**Pseudomonas putida PP_0064 – Uncharacterized protein**

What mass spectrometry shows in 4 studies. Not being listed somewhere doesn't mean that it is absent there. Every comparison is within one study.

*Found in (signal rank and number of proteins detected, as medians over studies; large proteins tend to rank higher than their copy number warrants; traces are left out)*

cultured cells: #1100 of 3200 (2 studies, 250 to 1900)

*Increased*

24 h vs 8 h in deepwell plates [Pseudomonas putida KT2440 engineered strain 2595]: 2.3-fold (n=3)

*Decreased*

L-malate added to D-alanine vs D-alanine alone [engineered Pseudomonas putida KT2440 strain grown in M9 minimal medium]: 1.8-fold (n=3)
50 uM PQQ vs DMSO, start-phase culture [Pseudomonas putida KT2440 cells]: 2.2-fold (n=4)